## Mycolicibacterium smegmatis mpa (Proteasome-associated ATPase)

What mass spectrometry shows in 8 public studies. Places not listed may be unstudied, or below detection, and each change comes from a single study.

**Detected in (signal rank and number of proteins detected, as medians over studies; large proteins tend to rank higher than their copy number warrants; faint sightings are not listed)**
  cultured cells  no. 280 of 2800 (7 studies, 180 to 700)

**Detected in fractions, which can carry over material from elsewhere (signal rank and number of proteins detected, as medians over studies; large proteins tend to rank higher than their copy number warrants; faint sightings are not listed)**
  cultured cells, soluble fraction  no. 150 of 1600 (1 study)
  cultured cells, ribosomes  no. 320 of 3100 (1 study)

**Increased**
  heat shock 45 °C for 3 h vs 37 °C, wild type, in Mycolicibacterium smegmatis MC2 155 cultures grown in 7H9 medium: 1.6-fold (n=3)